Igfbp2 Insulin-like growth factor-binding protein 2 in Rattus norvegicus

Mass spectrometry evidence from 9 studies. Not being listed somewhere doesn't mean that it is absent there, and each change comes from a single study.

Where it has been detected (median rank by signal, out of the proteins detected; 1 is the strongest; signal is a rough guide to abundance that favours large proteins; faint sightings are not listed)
* cerebrospinal fluid: #47 of 730 (2 studies, 37 to 57)
* spinal cord: #2100 of 7100 (1 study)
* astrocytes: #1800 of 3700 (1 study)
* heart primordium: #3200 of 7200 (1 study)
* primitive heart tube: #3800 of 7100 (1 study)
* neurointermediate lobe of pituitary: #3900 of 7400 (2 studies, 3400 to 4500)

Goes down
* angiotumoroid (tumor cells plus microvascular fragments) vs tumor cell spheroid — angiotumoroids of primary rat breast tumor cells co-cultured with adipose-derived microvascular fragments in low-attachment culture vs spheroids of primary rat breast tumor cells grown in low-attachment culture — 2.8× (n=4)
* 24 h after oleic acid vs before treatment — lung tissue of rats — 1.5× (n=3)